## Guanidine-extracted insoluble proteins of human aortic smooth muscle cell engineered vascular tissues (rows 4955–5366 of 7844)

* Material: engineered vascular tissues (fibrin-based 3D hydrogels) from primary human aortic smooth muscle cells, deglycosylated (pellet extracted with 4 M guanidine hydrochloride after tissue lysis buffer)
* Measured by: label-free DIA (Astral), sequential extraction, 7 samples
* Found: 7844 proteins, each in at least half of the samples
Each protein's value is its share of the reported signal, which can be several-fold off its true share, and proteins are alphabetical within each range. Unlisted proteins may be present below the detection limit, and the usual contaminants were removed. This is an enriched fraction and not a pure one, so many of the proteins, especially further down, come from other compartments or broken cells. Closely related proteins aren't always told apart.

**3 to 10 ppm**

| Gene name | Description |
| --- | --- |
| AACS | Acetoacetyl-CoA synthetase |
| AAMP | Angio-associated migratory cell protein |
| AAR2 | Protein AAR2 homolog |
| ABCC4 | ATP-binding cassette sub-family C member 4 |
| ABHD5 | 1-acylglycerol-3-phosphate O-acyltransferase ABHD5 |
| ACTMAP | Actin maturation protease |
| ADAMTS5 | A disintegrin and metalloproteinase with thrombospondin motifs 5 |
| ADCY6 | Adenylate cyclase type 6 |
| ADGRA2 | Adhesion G protein-coupled receptor A2 |
| ADIRF | Adipogenesis regulatory factor |
| AFF4 | AF4/FMR2 family member 4 |
| AHDC1 | Transcription factor Gibbin |
| AKT1S1 | Proline-rich AKT1 substrate 1 |
| AKT3 | RAC-gamma serine/threonine-protein kinase |
| ALG9 | Alpha-1,2-mannosyltransferase ALG9 |
| ALKBH4 | Alpha-ketoglutarate-dependent dioxygenase alkB homolog 4 |
| ANAPC5 | Anaphase-promoting complex subunit 5 |
| ANKHD1 | Ankyrin repeat and KH domain-containing protein 1 |
| ANKRD28 | Serine/threonine-protein phosphatase 6 regulatory ankyrin repeat subunit A |
| ANKRD50 | Ankyrin repeat domain-containing protein 50 |
| ANP32A | Acidic leucine-rich nuclear phosphoprotein 32 family member A |
| APBA3 | Amyloid-beta A4 precursor protein-binding family A member 3 |
| APH1B | Gamma-secretase subunit APH-1B |
| ARB2A | Cotranscriptional regulator ARB2A |
| ARHGAP21 | Rho GTPase-activating protein 21 |
| ARHGAP29 | Rho GTPase-activating protein 29 |
| ARHGEF11 | Rho guanine nucleotide exchange factor 11 |
| ARID4B | AT-rich interactive domain-containing protein 4B |
| ARIH2 | E3 ubiquitin-protein ligase ARIH2 |
| ARL4C | ADP-ribosylation factor-like protein 4C |
| ATAD3B | ATPase family AAA domain-containing protein 3B |
| ATG2B | Autophagy-related protein 2 homolog B |
| ATP11B | Phospholipid-transporting ATPase IF |
| ATP1B1 | Sodium/potassium-transporting ATPase subunit beta-1 |
| ATP2A3 | Sarcoplasmic/endoplasmic reticulum calcium ATPase 3 |
| ATP5PF | ATP synthase peripheral stalk subunit F6, mitochondrial |
| ATP8B1 | Phospholipid-transporting ATPase IC |
| ATP8B2 | Phospholipid-transporting ATPase ID |
| ATXN1L | Ataxin-1-like |
| ATXN3 | Ataxin-3 |
| B3GALT6 | Beta-1,3-galactosyltransferase 6 |
| B9D1 | B9 domain-containing protein 1 |
| BCAP29 | B-cell receptor-associated protein 29 |
| BIN3 | Bridging integrator 3 |
| BLOC1S1 | Biogenesis of lysosome-related organelles complex 1 subunit 1 |
| BLTP3B | Bridge-like lipid transfer protein family member 3B |
| BOLA3 | BolA-like protein 3 |
| BRD3 | Bromodomain-containing protein 3 |
| BRD9 | Bromodomain-containing protein 9 |
| C18orf21 | UPF0711 protein C18orf21 |
| C1QTNF5 | Complement C1q tumor necrosis factor-related protein 5 |
| C7orf25 | UPF0415 protein C7orf25 |
| CAMKK1 | Calcium/calmodulin-dependent protein kinase kinase 1 |
| CAMKK2 | Calcium/calmodulin-dependent protein kinase kinase 2 |
| CCDC88A | Girdin |
| CCM2 | Cerebral cavernous malformations 2 protein |
| CD81 | CD81 antigen |
| CDC42EP2 | Cdc42 effector protein 2 |
| CDK14 | Cyclin-dependent kinase 14 |
| CDK16 | Cyclin-dependent kinase 16 |
| CEP41 | Centrosomal protein of 41 kDa |
| CERS2 | Ceramide synthase 2 |
| CLCN5 | H(+)/Cl(-) exchange transporter 5 |
| CLTB | Clathrin light chain B |
| COG2 | Conserved oligomeric Golgi complex subunit 2 |
| COL21A1 | Collagen alpha-1(XXI) chain |
| COP1 | E3 ubiquitin-protein ligase COP1 |
| COQ10B | Coenzyme Q-binding protein COQ10 homolog B, mitochondrial |
| COQ8B | Atypical kinase COQ8B, mitochondrial |
| CREBBP | CREB-binding protein |
| CRISPLD1 | Cysteine-rich secretory protein LCCL domain-containing 1 |
| CRTC2 | CREB-regulated transcription coactivator 2 |
| CRYBG3 | Very large A-kinase anchor protein |
| CTU1 | Cytoplasmic tRNA 2-thiolation protein 1 |
| CUEDC1 | CUE domain-containing protein 1 |
| CUX1 | Homeobox protein cut-like 1 |
| CXorf38 | Uncharacterized protein CXorf38 |
| CYB5A | Cytochrome b5 |
| CYGB | Cytoglobin |
| DBR1 | Lariat debranching enzyme |
| DCAF4 | DDB1- and CUL4-associated factor 4 |
| DDX3Y | ATP-dependent RNA helicase DDX3Y |
| DGKZ | Diacylglycerol kinase zeta |
| DHODH | Dihydroorotate dehydrogenase (quinone), mitochondrial |
| DHRS3 | Short-chain dehydrogenase/reductase 3 |
| DIP2C | Disco-interacting protein 2 homolog C |
| DMAC2L | ATP synthase subunit s, mitochondrial |
| DNAJB12 | DnaJ homolog subfamily B member 12 |
| DROSHA | Ribonuclease 3 |
| DSG2 | Desmoglein-2 |
| DUS3L | tRNA-dihydrouridine(47) synthase [NAD(P)(+)]-like |
| DVL1 | Segment polarity protein dishevelled homolog DVL-1 |
| ECI1 | Enoyl-CoA delta isomerase 1, mitochondrial |
| ECSIT | Evolutionarily conserved signaling intermediate in Toll pathway, mitochondrial |
| EDEM1 | ER degradation-enhancing alpha-mannosidase-like protein 1 |
| EGFL7 | Epidermal growth factor-like protein 7 |
| EHMT1 | Histone-lysine N-methyltransferase EHMT1 |
| ELN | Elastin |
| ENTPD5 | Nucleoside diphosphate phosphatase ENTPD5 |
| EPC1 | Enhancer of polycomb homolog 1 |
| EXOSC8 | Exosome complex component RRP43 |
| FABP3 | Fatty acid-binding protein, heart |
| FAH | Fumarylacetoacetase |
| FAM114A2 | Protein FAM114A2 |
| FAM234A | Protein FAM234A |
| FASTKD5 | FAST kinase domain-containing protein 5, mitochondrial |
| FBXL20 | F-box/LRR-repeat protein 20 |
| FBXO45 | F-box/SPRY domain-containing protein 1 |
| FERRY3 | Ferry endosomal RAB5 effector complex subunit 3 |
| FGFR1 | Fibroblast growth factor receptor 1 |
| FIBP | Acidic fibroblast growth factor intracellular-binding protein |
| FKBP14 | Peptidyl-prolyl cis-trans isomerase FKBP14 |
| FOXK2 | Forkhead box protein K2 |
| FPGS | Folylpolyglutamate synthase, mitochondrial |
| FSTL1 | Follistatin-related protein 1 |
| FUCA1 | Tissue alpha-L-fucosidase |
| FYN | Tyrosine-protein kinase Fyn |
| FZD7 | Frizzled-7 |
| GALNS | N-acetylgalactosamine-6-sulfatase |
| GALNT12 | Polypeptide N-acetylgalactosaminyltransferase 12 |
| GALT | Galactose-1-phosphate uridylyltransferase |
| GAS6 | Growth arrest-specific protein 6 |
| GCC2 | GRIP and coiled-coil domain-containing protein 2 |
| GDF6 | Growth/differentiation factor 6 |
| GEMIN8 | Gem-associated protein 8 |
| GGPS1 | Geranylgeranyl pyrophosphate synthase |
| GLCE | D-glucuronyl C5-epimerase |
| GLE1 | mRNA export factor GLE1 |
| GLMN | Glomulin |
| GLUL | Glutamine synthetase |
| GNPDA2 | Glucosamine-6-phosphate deaminase 2 |
| GOLGA5 | Golgin subfamily A member 5 |
| GOLGA7 | Golgin subfamily A member 7 |
| GOLPH3L | Golgi phosphoprotein 3-like |
| GPAT4 | Glycerol-3-phosphate acyltransferase 4 |
| GPN3 | GPN-loop GTPase 3 |
| GRAMD2B | GRAM domain-containing protein 2B |
| GSE1 | Genetic suppressor element 1 |
| GTPBP10 | GTP-binding protein 10 |
| GTPBP2 | GTP-binding protein 2 |
| HAS2 | Hyaluronan synthase 2 |
| HCFC2 | Host cell factor 2 |
| HDAC4 | Histone deacetylase 4 |
| HDHD3 | Haloacid dehalogenase-like hydrolase domain-containing protein 3 |
| HEATR5A | HEAT repeat-containing protein 5A |
| HEMK2 | Methyltransferase HEMK2 |
| HIBADH | 3-hydroxyisobutyrate dehydrogenase, mitochondrial |
| HLA-F | HLA class I histocompatibility antigen, alpha chain F |
| HPCAL1 | Hippocalcin-like protein 1 |
| HSD17B7 | 3-keto-steroid reductase/17-beta-hydroxysteroid dehydrogenase 7 |
| HSPB2 | Heat shock protein beta-2 |
| HVCN1 | Voltage-gated hydrogen channel 1 |
| HYAL2 | Hyaluronidase-2 |
| IFT122 | Intraflagellar transport protein 122 homolog |
| IFT140 | Intraflagellar transport protein 140 homolog |
| IFT25 | Intraflagellar transport protein 25 homolog |
| IGFBP6 | Insulin-like growth factor-binding protein 6 |
| IGSF8 | Immunoglobulin superfamily member 8 |
| INA | Alpha-internexin |
| ING1 | Inhibitor of growth protein 1 |
| INPP4A | Inositol polyphosphate-4-phosphatase type I A |
| IPO13 | Importin-13 |
| IRGQ | Immunity-related GTPase family Q protein |
| IRS2 | Insulin receptor substrate 2 |
| ISY1 | Pre-mRNA-splicing factor ISY1 homolog |
| JUND | Transcription factor JunD |
| KCNAB2 | Voltage-gated potassium channel subunit beta-2 |
| KCTD9 | BTB/POZ domain-containing protein KCTD9 |
| KDM3B | Lysine-specific demethylase 3B |
| KDM5C | Lysine-specific demethylase 5C |
| KIAA1671 | Uncharacterized protein KIAA1671 |
| KIAA2013 | Uncharacterized protein KIAA2013 |
| KLHDC2 | Kelch domain-containing protein 2 |
| KLHL7 | Kelch-like protein 7 |
| KMT2A | Histone-lysine N-methyltransferase 2A |
| KRIT1 | Krev interaction trapped protein 1 |
| L3MBTL2 | Lethal(3)malignant brain tumor-like protein 2 |
| LACC1 | Purine nucleoside phosphorylase LACC1 |
| LAMB3 | Laminin subunit beta-3 |
| LATS1 | Serine/threonine-protein kinase LATS1 |
| LENG9 | Leukocyte receptor cluster member 9 |
| LGALS9 | Galectin-9 |
| LHPP | Phospholysine phosphohistidine inorganic pyrophosphate phosphatase |
| LIMCH1 | LIM and calponin homology domains-containing protein 1 |
| LOXL4 | Lysyl oxidase homolog 4 |
| LPCAT4 | Lysophospholipid acyltransferase LPCAT4 |
| LRRC41 | Leucine-rich repeat-containing protein 41 |
| LRRC8E | Volume-regulated anion channel subunit LRRC8E |
| MAF1 | Repressor of RNA polymerase III transcription MAF1 homolog |
| MAGI1 | Membrane-associated guanylate kinase, WW and PDZ domain-containing protein 1 |
| MALT1 | Mucosa-associated lymphoid tissue lymphoma translocation protein 1 |
| MAP3K4 | Mitogen-activated protein kinase kinase kinase 4 |
| MAPK9 | Mitogen-activated protein kinase 9 |
| MAST4 | Microtubule-associated serine/threonine-protein kinase 4 |
| MBTPS2 | Membrane-bound transcription factor site-2 protease |
| MCMBP | Mini-chromosome maintenance complex-binding protein |
| MCUB | Calcium uniporter regulatory subunit MCUb, mitochondrial |
| MDN1 | Midasin |
| METTL1 | tRNA (guanine-N(7)-)-methyltransferase |
| METTL15 | 12S rRNA N(4)-cytidine methyltransferase METTL15 |
| MICALL1 | MICAL-like protein 1 |
| MIER1 | Mesoderm induction early response protein 1 |
| MKNK1 | MAP kinase-interacting serine/threonine-protein kinase 1 |
| MLKL | Mixed lineage kinase domain-like protein |
| MLLT1 | Protein ENL |
| MMADHC | Cobalamin trafficking protein CblD |
| MPHOSPH10 | U3 small nucleolar ribonucleoprotein protein MPP10 |
| MPPE1 | Metallophosphoesterase 1 |
| MRAS | Ras-related protein M-Ras |
| MRPL12 | Large ribosomal subunit protein bL12m |
| MTFMT | Methionyl-tRNA formyltransferase, mitochondrial |
| MTHFSD | Methenyltetrahydrofolate synthase domain-containing protein |
| MTMR10 | Myotubularin-related protein 10 |
| NAPG | Gamma-soluble NSF attachment protein |
| NAXD | ATP-dependent (S)-NAD(P)H-hydrate dehydratase |
| NCAPH | Condensin complex subunit 2 |
| NDUFS4 | NADH dehydrogenase [ubiquinone] iron-sulfur protein 4, mitochondrial |
| NEDD1 | Protein NEDD1 |
| NFATC1 | Nuclear factor of activated T-cells, cytoplasmic 1 |
| NFATC2 | Nuclear factor of activated T-cells, cytoplasmic 2 |
| NFU1 | NFU1 iron-sulfur cluster scaffold homolog, mitochondrial |
| NGLY1 | Peptide-N(4)-(N-acetyl-beta-glucosaminyl)asparagine amidase |
| NMRK1 | Nicotinamide riboside kinase 1 |
| NOL12 | Nucleolar protein 12 |
| NOL4L | Nucleolar protein 4-like |
| NOMO1 | BOS complex subunit NOMO1 |
| NPR2 | Atrial natriuretic peptide receptor 2 |
| NR2F2 | COUP transcription factor 2 |
| NRBF2 | Nuclear receptor-binding factor 2 |
| NSUN5 | 28S rRNA (cytosine-C(5))-methyltransferase |
| NT5DC3 | 5'-nucleotidase domain-containing protein 3 |
| OCC1 | Overexpressed in colon carcinoma 1 protein |
| OCIAD1 | OCIA domain-containing protein 1 |
| OPHN1 | Oligophrenin-1 |
| OTULIN | Ubiquitin thioesterase otulin |
| PACC1 | Proton-activated chloride channel |
| PACS2 | Phosphofurin acidic cluster sorting protein 2 |
| PARG | Poly(ADP-ribose) glycohydrolase |
| PAXBP1 | PAX3- and PAX7-binding protein 1 |
| PCDH7 | Protocadherin-7 |
| PCDHGC3 | Protocadherin gamma-C3 |
| PCF11 | Pre-mRNA cleavage complex 2 protein Pcf11 |
| PCM1 | Pericentriolar material 1 protein |
| PCMTD1 | Protein-L-isoaspartate O-methyltransferase domain-containing protein 1 |
| PCNP | PEST proteolytic signal-containing nuclear protein |
| PDCD10 | Programmed cell death protein 10 |
| PDGFC | Platelet-derived growth factor C |
| PDK2 | [Pyruvate dehydrogenase (acetyl-transferring)] kinase isozyme 2, mitochondrial |
| PDK3 | [Pyruvate dehydrogenase (acetyl-transferring)] kinase isozyme 3, mitochondrial |
| PDLIM3 | PDZ and LIM domain protein 3 |
| PDZD8 | PDZ domain-containing protein 8 |
| PHETA2 | Sesquipedalian-2 |
| PHF1 | PHD finger protein 1 |
| PHKB | Phosphorylase b kinase regulatory subunit beta |
| PIBF1 | Progesterone-induced-blocking factor 1 |
| PIGB | GPI alpha-1,2-mannosyltransferase 3 |
| PIGU | GPI-anchor transamidase component PIGU |
| PISD | Phosphatidylserine decarboxylase proenzyme, mitochondrial |
| PITPNC1 | Cytoplasmic phosphatidylinositol transfer protein 1 |
| PKD2 | Polycystin-2 |
| PLCB3 | 1-phosphatidylinositol 4,5-bisphosphate phosphodiesterase beta-3 |
| PLCD3 | 1-phosphatidylinositol 4,5-bisphosphate phosphodiesterase delta-3 |
| PLGRKT | Plasminogen receptor (KT) |
| PLXND1 | Plexin-D1 |
| PNP | Purine nucleoside phosphorylase |
| POC1B | POC1 centriolar protein homolog B |
| POLD3 | DNA polymerase delta subunit 3 |
| POLR1F | DNA-directed RNA polymerase I subunit RPA43 |
| POLR2M | DNA-directed RNA polymerase II subunit GRINL1A |
| PPP1R2 | Protein phosphatase inhibitor 2 |
| PPP4R2 | Serine/threonine-protein phosphatase 4 regulatory subunit 2 |
| PPP4R3A | Serine/threonine-protein phosphatase 4 regulatory subunit 3A |
| PPTC7 | Protein phosphatase PTC7 homolog |
| PQBP1 | Polyglutamine-binding protein 1 |
| PRDM10 | PR domain zinc finger protein 10 |
| PRDM2 | PR domain zinc finger protein 2 |
| PRELP | Prolargin |
| PRKD2 | Serine/threonine-protein kinase D2 |
| PRUNE1 | Exopolyphosphatase PRUNE1 |
| PSME3 | Proteasome activator complex subunit 3 |
| PSME3IP1 | PSME3-interacting protein |
| PSMG4 | Proteasome assembly chaperone 4 |
| PTGR3 | Prostaglandin reductase 3 |
| PTPMT1 | Phosphatidylglycerophosphatase and protein-tyrosine phosphatase 1 |
| PTPN13 | Tyrosine-protein phosphatase non-receptor type 13 |
| PTTG1IP | Pituitary tumor-transforming gene 1 protein-interacting protein |
| PUDP | Pseudouridine-5'-phosphatase |
| PXDC1 | PX domain-containing protein 1 |
| QSOX2 | Sulfhydryl oxidase 2 |
| QTRT2 | Queuine tRNA-ribosyltransferase accessory subunit 2 |
| R3HDM2 | R3H domain-containing protein 2 |
| RAB28 | Ras-related protein Rab-28 |
| RABL2B | Rab-like protein 2B |
| RACGAP1 | Rac GTPase-activating protein 1 |
| RALBP1 | RalA-binding protein 1 |
| RBFA | Putative ribosome-binding factor A, mitochondrial |
| RBM6 | RNA-binding protein 6 |
| RBP1 | Retinol-binding protein 1 |
| RCAN1 | Calcipressin-1 |
| RELB | Transcription factor RelB |
| RELL1 | RELT-like protein 1 |
| REV3L | DNA polymerase zeta catalytic subunit |
| RGS17 | Regulator of G-protein signaling 17 |
| RIPK2 | Receptor-interacting serine/threonine-protein kinase 2 |
| RNF113A | E3 ubiquitin-protein ligase RNF113A |
| RNF123 | E3 ubiquitin-protein ligase RNF123 |
| RNF2 | E3 ubiquitin-protein ligase RING2 |
| RNGTT | mRNA-capping enzyme |
| ROMO1 | Reactive oxygen species modulator 1 |
| RPAIN | RPA-interacting protein |
| RPRD2 | Regulation of nuclear pre-mRNA domain-containing protein 2 |
| RPS19BP1 | Active regulator of SIRT1 |
| RPS6KB1 | Ribosomal protein S6 kinase beta-1 |
| RPS6KC1 | Ribosomal protein S6 kinase delta-1 |
| RPUSD2 | Pseudouridylate synthase RPUSD2 |
| RTF2 | Replication termination factor 2 |
| RTN3 | Reticulon-3 |
| S100A16 | Protein S100-A16 |
| SAMD9L | Sterile alpha motif domain-containing protein 9-like |
| SCRN3 | Secernin-3 |
| SDAD1 | Protein SDA1 homolog |
| SECISBP2L | Selenocysteine insertion sequence-binding protein 2-like |
| SENP8 | Sentrin-specific protease 8 |
| SERINC1 | Serine incorporator 1 |
| SETX | Probable helicase senataxin |
| SH2B1 | SH2B adapter protein 1 |
| SIRT2 | NAD-dependent protein deacetylase sirtuin-2 |
| SLC35B3 | Adenosine 3'-phospho 5'-phosphosulfate transporter 2 |
| SLC38A2 | Sodium-coupled neutral amino acid symporter 2 |
| SLC39A7 | Zinc transporter SLC39A7 |
| SLC9A1 | Sodium/hydrogen exchanger 1 |
| SLC9A7 | Sodium/hydrogen exchanger 7 |
| SLIT2 | Slit homolog 2 protein |
| SLMAP | Sarcolemmal membrane-associated protein |
| SLU7 | Pre-mRNA-splicing factor SLU7 |
| SMG1 | Serine/threonine-protein kinase SMG1 |
| SNF8 | Vacuolar-sorting protein SNF8 |
| SNX11 | Sorting nexin-11 |
| SP1 | Transcription factor Sp1 |
| SP2 | Transcription factor Sp2 |
| SPAG1 | Sperm-associated antigen 1 |
| SPEN | Msx2-interacting protein |
| SREBF2 | Sterol regulatory element-binding protein 2 |
| SRFBP1 | Serum response factor-binding protein 1 |
| SSU72 | RNA polymerase II subunit A C-terminal domain phosphatase SSU72 |
| ST3GAL4 | CMP-N-acetylneuraminate-beta-galactosamide-alpha-2,3-sialyltransferase 4 |
| STC2 | Stanniocalcin-2 |
| STEEP1 | STING ER exit protein |
| STIM1 | Stromal interaction molecule 1 |
| STK24 | Serine/threonine-protein kinase 24 |
| STRIP1 | Striatin-interacting protein 1 |
| STX4 | Syntaxin-4 |
| STX8 | Syntaxin-8 |
| SVEP1 | Sushi, von Willebrand factor type A, EGF and pentraxin domain-containing protein 1 |
| SYTL4 | Synaptotagmin-like protein 4 |
| TAB2 | TGF-beta-activated kinase 1 and MAP3K7-binding protein 2 |
| TAPBPL | Tapasin-related protein |
| TARBP1 | tRNA (guanosine(18)-2'-O)-methyltransferase TARBP1 |
| TASP1 | Threonine aspartase 1 |
| TATDN3 | Deoxyribonuclease TATDN3 |
| TAX1BP1 | Tax1-binding protein 1 |
| TBC1D10A | TBC1 domain family member 10A |
| TCEAL4 | Transcription elongation factor A protein-like 4 |
| TCF12 | Transcription factor 12 |
| TCF20 | Transcription factor 20 |
| TERF2IP | Telomeric repeat-binding factor 2-interacting protein 1 |
| TFPT | TCF3 fusion partner |
| THADA | tRNA (32-2'-O)-methyltransferase regulator THADA |
| THAP12 | 52 kDa repressor of the inhibitor of the protein kinase |
| TJAP1 | Tight junction-associated protein 1 |
| TMED8 | Protein TMED8 |
| TMEM30A | Cell cycle control protein 50A |
| TNRC6A | Trinucleotide repeat-containing gene 6A protein |
| TOMM40L | Mitochondrial import receptor subunit TOM40B |
| TOP2A | DNA topoisomerase 2-alpha |
| TOR3A | Torsin-3A |
| TP53BP2 | Apoptosis-stimulating of p53 protein 2 |
| TPST1 | Protein-tyrosine sulfotransferase 1 |
| TRAFD1 | TRAF-type zinc finger domain-containing protein 1 |
| TREX1 | Three-prime repair exonuclease 1 |
| TRIM16 | Tripartite motif-containing protein 16 |
| TSHZ3 | Teashirt homolog 3 |
| TSPYL5 | Testis-specific Y-encoded-like protein 5 |
| TTC1 | Tetratricopeptide repeat protein 1 |
| TTC5 | Tetratricopeptide repeat protein 5 |
| TTC7B | Tetratricopeptide repeat protein 7B |
| TTYH3 | Protein tweety homolog 3 |
| UBL7 | Ubiquitin-like protein 7 |
| UBN1 | Ubinuclein-1 |
| UBTD2 | Ubiquitin domain-containing protein 2 |
| UNC93B1 | Protein unc-93 homolog B1 |
| URM1 | Ubiquitin-related modifier 1 |
| USP34 | Ubiquitin carboxyl-terminal hydrolase 34 |
| VPS25 | Vacuolar protein-sorting-associated protein 25 |
| VPS72 | Vacuolar protein sorting-associated protein 72 homolog |
| VTI1B | Vesicle transport through interaction with t-SNAREs homolog 1B |
| WDR4 | tRNA (guanine-N(7)-)-methyltransferase non-catalytic subunit WDR4 |
| WWTR1 | WW domain-containing transcription regulator protein 1 |
| XYLT2 | Xylosyltransferase 2 |
| YJU2B | Probable splicing factor YJU2B |
| ZC3HAV1L | Zinc finger CCCH-type antiviral protein 1-like |
| ZCCHC7 | Zinc finger CCHC domain-containing protein 7 |
| ZDHHC13 | Palmitoyltransferase ZDHHC13 |
| ZFAND6 | AN1-type zinc finger protein 6 |
| ZFTRAF1 | Zinc finger TRAF-type-containing protein 1 |
| ZHX1 | Zinc fingers and homeoboxes protein 1 |
| ZNF24 | Zinc finger protein 24 |
| ZNF280D | Zinc finger protein 280D |
| ZNF316 | Zinc finger protein 316 |
| ZNF592 | Zinc finger protein 592 |
| ZNF593 | Zinc finger protein 593 |
| ZNF609 | Zinc finger protein 609 |